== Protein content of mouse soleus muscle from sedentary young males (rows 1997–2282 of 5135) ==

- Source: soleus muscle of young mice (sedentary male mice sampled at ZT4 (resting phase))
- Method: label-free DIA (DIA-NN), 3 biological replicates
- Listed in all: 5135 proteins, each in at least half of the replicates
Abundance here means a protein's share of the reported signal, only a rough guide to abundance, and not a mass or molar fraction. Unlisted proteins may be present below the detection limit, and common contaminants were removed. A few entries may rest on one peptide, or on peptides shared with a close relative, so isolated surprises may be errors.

Mars1 [E9QB02]: 15 ppm; Mrps36 [Q9D6T9]: 15 ppm; Cdnf [Q8CC36]: 15 ppm; Hspbp1 [Q99P31]: 15 ppm; Ighg3 [A0A1Y7VJN6]: 15 ppm; Srprb [P47758]: 15 ppm; Rragc [Q99K70]: 15 ppm; Cnn2 [Q08093]: 15 ppm; Mrpl18 [Q9CQL5]: 15 ppm; Vamp5 [Q9Z2P8]: 15 ppm; Cttn [Q60598]: 14 ppm; Cacnb3 [P54285]: 14 ppm, seen in 2 of 3; Lars1 [Q8BMJ2]: 14 ppm; Kras [Q5J7N1]: 14 ppm; Tmt1a [Q8C6B0]: 14 ppm; Timmdc1 [Q8BUY5]: 14 ppm; Mars2 [Q499X9]: 14 ppm; Tpd52 [D3Z637]: 14 ppm; Sec13 [Q9D1M0]: 14 ppm; Tomm40 [Q9QYA2]: 14 ppm; Dazap1 [Q3UGB5]: 14 ppm; Sec24c [A0A286YDI8]: 14 ppm; Psma2 [P49722]: 14 ppm; Trappc3 [O55013]: 14 ppm; Dyrk1a [Q61214]: 14 ppm; Psmg1 [Q9JK23]: 14 ppm; Tfg [Q9D828]: 14 ppm.
Inppl1 [Q6P549]: 14 ppm; Agk [Q9ESW4]: 14 ppm; Timm23 [A0A2I3BS49]: 14 ppm; Lasp1 [Q61792]: 14 ppm; Cldnd1 [Q9CQX5]: 14 ppm, seen in 2 of 3; Napg [Q9CWZ7]: 14 ppm; Mrps33 [Q9D2R8]: 14 ppm; Hyou1 [Q9JKR6]: 14 ppm; Kpna1 [Q60960]: 14 ppm; Cfi [Q61129]: 14 ppm; Atp6v1c1 [Q9Z1G3]: 14 ppm; Pdap1 [Q3UHX2]: 14 ppm; Arl6ip1 [Q9JKW0]: 14 ppm; Lars2 [Q8VDC0]: 14 ppm; Mtres1 [Q9CQF4]: 14 ppm; Dctn5 [Q9QZB9]: 14 ppm; Csde1 [Q91W50]: 14 ppm; Plbd1 [Q8VCI0]: 14 ppm; Rexo2 [Q9D8S4]: 14 ppm; Pdia4 [P08003]: 14 ppm; G3bp1 [P97855]: 14 ppm; Sbds [P70122]: 14 ppm; Mrpl10 [Q3TBW2]: 14 ppm; Sacs [Q9JLC8]: 14 ppm; Aqp1 [Q02013]: 14 ppm; Ctnnd1 [P30999]: 14 ppm; Tomm20 [Q9DCC8]: 14 ppm.
Pgpep1 [Q9ESW8]: 14 ppm; Sec24b [Q80ZX0]: 14 ppm; Sra1 [Q80VJ2]: 14 ppm; Mrps23 [Q8VE22]: 14 ppm; Nid2 [O88322]: 14 ppm; Rala [Q9CXY0]: 14 ppm; Ppm1f [Q8CGA0]: 14 ppm; Sri [Q6P069]: 14 ppm; Lactb [Q9EP89]: 14 ppm; Chmp2b [Q8BJF9]: 14 ppm; Sco1 [Q5SUC9]: 14 ppm; Serping1 [P97290]: 14 ppm; Lsm8 [Q6ZWM4]: 14 ppm; Rabggtb [P53612]: 14 ppm; F13a1 [Q8BH61]: 14 ppm; Hnrnpa0 [Q9CX86]: 14 ppm; Lrrc47 [Q505F5]: 14 ppm; Parvb [Q9ES46]: 14 ppm; Pcyox1 [Q9CQF9]: 14 ppm; Tnpo1 [Q8BFY9]: 14 ppm; Srpra [Q9DBG7]: 14 ppm; Ubl3 [Q9Z2M6]: 14 ppm, seen in 2 of 3; Farsa [Q8C0C7]: 14 ppm; Pgrmc2 [Q80UU9]: 14 ppm; Sh3kbp1 [Q8R550]: 14 ppm; Ssr1 [Q9CY50]: 14 ppm; Hnrnph1 [O35737]: 14 ppm.
Mrps22 [Q9CXW2]: 14 ppm; Phykpl [Q8R1K4]: 14 ppm; Sord [Q64442]: 14 ppm; Cops8 [Q8VBV7]: 14 ppm; Mmab [Q9D273]: 14 ppm; Emc6 [Q9CQW0]: 14 ppm; Ppic [P30412]: 14 ppm; Agps [Q8C0I1]: 14 ppm; Timm17a [Q9Z0V8]: 14 ppm; Lyn [Q3U6Q5]: 13 ppm; Dcaf11 [Q91VU6]: 13 ppm; Eml1 [D3Z4J9]: 13 ppm; Pea15 [Q62048]: 13 ppm; Enpep [P16406]: 13 ppm; Iscu [Q9D7P6]: 13 ppm; Macf1 [B1ARU4]: 13 ppm; Mmaa [Q8C7H1]: 13 ppm; Filip1 [Q9CS72]: 13 ppm; Ppt1 [O88531]: 13 ppm; Arpc5 [Q9CPW4]: 13 ppm; Ap3b1 [Q9Z1T1]: 13 ppm; Dusp13a [Q6B8I0]: 13 ppm; Entpd1 [P55772]: 13 ppm; Ube3a [O08759]: 13 ppm; Itih1 [Q61702]: 13 ppm; Tmed4 [Q8R1V4]: 13 ppm; Hip1 [Q8VD75]: 13 ppm.
Plxdc2 [Q9DC11]: 13 ppm; Ccdc51 [Q3URS9]: 13 ppm; Slc44a2 [Q8BY89]: 13 ppm; Coro1b [Q9WUM3]: 13 ppm; Sdf2 [Q9DCT5]: 13 ppm; Vcan [E9PYH0]: 13 ppm; Lsm4 [Q9QXA5]: 13 ppm; Mff [A0A1S6GWF9]: 13 ppm; Cul1 [Q9WTX6]: 13 ppm; Tjp1 [P39447]: 13 ppm; Setd3 [Q91WC0]: 13 ppm; Nefh [P19246]: 13 ppm; Mrpl39 [Q9JKF7]: 13 ppm; Gipc1 [Q9Z0G0]: 13 ppm; Selenot [P62342]: 13 ppm; Dusp29 [Q8BK84]: 13 ppm; Cdk5 [P49615]: 13 ppm; Pdia5 [Q921X9]: 13 ppm, seen in 2 of 3; Arhgef2 [Q60875]: 13 ppm; Kcna7 [Q17ST2]: 13 ppm; Ago2 [Q8CJG0]: 13 ppm; Snrpd1 [P62315]: 13 ppm; Card19 [Q9D1I2]: 13 ppm; Ptgis [O35074]: 13 ppm; Mrpl9 [Q99N94]: 13 ppm; Tor1aip1 [Q921T2]: 13 ppm; Lzic [Q8K3C3]: 13 ppm.
Rbmx [A2AFI3]: 13 ppm; Gstt1 [Q64471]: 13 ppm; Ndufaf5 [A2APY7]: 13 ppm; Ube2g2 [P60605]: 13 ppm; Cmc1 [Q9CPZ8]: 13 ppm; Ptges3l [A2A4P5]: 13 ppm; Tmem256 [Q5F285]: 13 ppm; Nedd4l [Q8CFI0]: 13 ppm; Ccar2 [Q8VDP4]: 13 ppm; Fxyd6 [Q9D164]: 13 ppm; Ubqln4 [Q99NB8]: 13 ppm; Yme1l1 [O88967]: 13 ppm; Ppme1 [Q8BVQ5]: 13 ppm; Psma3 [O70435]: 13 ppm; Lamtor5 [Q9D1L9]: 13 ppm; Timm29 [Q8BGX2]: 13 ppm; Ehhadh [Q9DBM2]: 13 ppm; Coa7 [Q921H9]: 13 ppm; Cpne1 [Q8C166]: 13 ppm; Scfd1 [Q8BRF7]: 13 ppm; Fars2 [Q99M01]: 13 ppm; Abcd1 [P48410]: 13 ppm; Ggct [Q9D7X8]: 13 ppm; Pon2 [Q62086]: 13 ppm; Csnk2b [P67871]: 13 ppm; C4b [P01029]: 13 ppm; Gapvd1 [Q6PAR5]: 13 ppm.
Lrg1 [Q91XL1]: 13 ppm; Bag1 [Q60739]: 13 ppm; Hk1 [P17710]: 13 ppm; Pak2 [Q8CIN4]: 13 ppm; Ruvbl1 [P60122]: 13 ppm; Tmem33 [Q9CR67]: 13 ppm; Nans [Q99J77]: 13 ppm; Tmx1 [Q8VBT0]: 13 ppm; Coasy [Q9DBL7]: 13 ppm; Faf1 [P54731]: 13 ppm; Ighg1 [A0A0A6YWR2]: 13 ppm; Slc25a35 [Q5SWT3]: 13 ppm; Msi2 [Q920Q6]: 13 ppm; Vwa1 [Q8R2Z5]: 13 ppm; Mrpl49 [Q9CQ40]: 13 ppm; Txndc12 [Q9CQU0]: 13 ppm; Mrps17 [Q9CQE3]: 13 ppm; Jup [Q02257]: 13 ppm; Uba6 [Q8C7R4]: 13 ppm; Prkg1 [P0C605]: 13 ppm; Ppp2r5c [Q60996]: 13 ppm; Sec61a2 [Q9JLR1]: 13 ppm; Slc25a46 [Q9CQS4]: 13 ppm; Ptgfrn [Q9WV91]: 13 ppm; Nomo1 [Q6GQT9]: 13 ppm; Plaa [P27612]: 13 ppm; Abcf3 [Q8K268]: 13 ppm.
Mrpl2 [Q9D773]: 13 ppm; Sspn [Q62147]: 13 ppm; Acox3 [Q9EPL9]: 12 ppm; Rps6ka4 [Q9Z2B9]: 12 ppm, seen in 2 of 3; Tpr [F6ZDS4]: 12 ppm; C5 [P06684]: 12 ppm; Tmem205 [Q91XE8]: 12 ppm; Acaca [Q5SWU9]: 12 ppm; Khk [E9Q1Q9]: 12 ppm; Plp2 [Q9R1Q7]: 12 ppm; Rap1gds1 [E9Q912]: 12 ppm; H2ac21 [Q64522]: 12 ppm; Arcn1 [Q5XJY5]: 12 ppm; Rhot2 [Q8JZN7]: 12 ppm; Steap4 [Q923B6]: 12 ppm; S100b [P50114]: 12 ppm; Itga1 [Q3V3R4]: 12 ppm; Oma1 [Q9D8H7]: 12 ppm; Prkcsh [O08795]: 12 ppm; Caprin1 [Q60865]: 12 ppm; Syne1 [Q6ZWR6]: 12 ppm; Rrbp1 [Q99PL5]: 12 ppm; Stx12 [Q9ER00]: 12 ppm; Mettl21c [Q8BLU2]: 12 ppm; Actl6a [Q9Z2N8]: 12 ppm; Srsf1 [Q6PDM2]: 12 ppm; Serpind1 [P49182]: 12 ppm.
Mrrf [Q9D6S7]: 12 ppm; Hnrnpr [Q3U8W9]: 12 ppm; Ap4m1 [Q9JKC7]: 12 ppm, seen in 2 of 3; G3bp2 [P97379]: 12 ppm; Vps4b [P46467]: 12 ppm; Hmgn3 [Q9DCB1]: 12 ppm; Clic4 [Q9QYB1]: 12 ppm; Ndrg1 [Q62433]: 12 ppm; Arf6 [P62331]: 12 ppm; Rpa3 [Q9CQ71]: 12 ppm; Mrps24 [Q9CQV5]: 12 ppm; env [A0A345IT93]: 12 ppm, seen in 2 of 3; Rnpep [Q8VCT3]: 12 ppm; Acss2 [A2AQN4]: 12 ppm; Alg12 [Q8VDB2]: 12 ppm; Prss3b [Q9CPN9]: 12 ppm, seen in 2 of 3; Mrpl23 [O35972]: 12 ppm; Uqcc6 [Q8BTC1]: 12 ppm; Wwp1 [Q8BZZ3]: 12 ppm; Sephs1 [Q8BH69]: 12 ppm; FAM120A [Q6A0A9]: 12 ppm; Homer2 [Q9QWW1]: 12 ppm; Eif4h [Q9WUK2]: 12 ppm; Galk1 [Q9R0N0]: 12 ppm; Snx1 [Q9WV80]: 12 ppm; Mrpl46 [Q9EQI8]: 12 ppm; Dctn3 [Q9Z0Y1]: 12 ppm.
Upf1 [Q9EPU0]: 12 ppm; Mrpl40 [Q9Z2Q5]: 12 ppm; Ifi204 [P0DOV2]: 12 ppm; Glg1 [Q61543]: 12 ppm; Lyrm7 [Q9DA03]: 12 ppm; Ca4 [Q64444]: 12 ppm; Mrpl16 [Q99N93]: 12 ppm; mt-Nd2 [P03893]: 12 ppm; Fmo1 [P50285]: 12 ppm; Eif5b [Q05D44]: 12 ppm; Tomm34 [Q9CYG7]: 12 ppm; Rps15 [P62843]: 12 ppm; Mcur1 [Q9CXD6]: 12 ppm; Gng11 [P61953]: 12 ppm; Ciapin1 [Q8WTY4]: 12 ppm; Tmx3 [Q8BXZ1]: 12 ppm; Pfdn4 [E9Q6U4]: 12 ppm; Irf2bpl [Q8K3X4]: 12 ppm; Ddo [Q922Z0]: 12 ppm; Ace [P09470]: 12 ppm; Clptm1 [Q8VBZ3]: 12 ppm; Coq4 [Q8BGB8]: 12 ppm; Ppp1r12a [Q9DBR7]: 12 ppm; Srrm2 [Q8BTI8]: 12 ppm; Gbp6 [A0A0G2JDV3]: 12 ppm; Cmpk2 [Q3U5Q7]: 12 ppm; Tbca [P48428]: 12 ppm.
Sec61b [Q9CQS8]: 12 ppm; Srp72 [F8VQC1]: 12 ppm; Ddah1 [Q9CWS0]: 12 ppm; Tbc1d4 [Q8BYJ6]: 12 ppm; Ppp5c [Q60676]: 12 ppm; Tbcb [Q9D1E6]: 12 ppm; Arfgap2 [Q99K28]: 12 ppm; Hspa4l [P48722]: 12 ppm; Add1 [Q9QYC0]: 12 ppm; Lman1 [Q9D0F3]: 12 ppm; Rab3a [P63011]: 12 ppm; Cyth1 [Q9QX11]: 12 ppm; Mrpl14 [Q9D1I6]: 12 ppm; Npr2 [Q6VVW5]: 12 ppm; QNG1 [G3X8U3]: 12 ppm; Fn3krp [Q8K274]: 12 ppm.